Putative mitochondrial RNA binding complex 1 subunit (C4B63_44g193) in Trypanosoma cruzi

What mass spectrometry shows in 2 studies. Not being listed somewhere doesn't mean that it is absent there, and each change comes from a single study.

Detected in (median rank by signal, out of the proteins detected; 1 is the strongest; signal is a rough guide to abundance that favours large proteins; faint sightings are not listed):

- cultured cells [no. 960 of 3200 (1 study)]
- cultured cells (Trypanosoma cruzi with Rattus norvegicus) [no. 1100 of 3100 (1 study)]

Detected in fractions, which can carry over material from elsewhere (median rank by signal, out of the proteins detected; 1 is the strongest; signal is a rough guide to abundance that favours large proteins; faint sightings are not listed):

- cultured cells, soluble fraction [no. 240 of 2000 (1 study)]

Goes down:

- Trypanosoma cruzi Sylvio X10 metacyclic trypomastigotes purified from culture vs Trypanosoma cruzi Sylvio X10 epimastigotes from axenic culture | metacyclic trypomastigotes vs epimastigotes | 1.6x (n=4)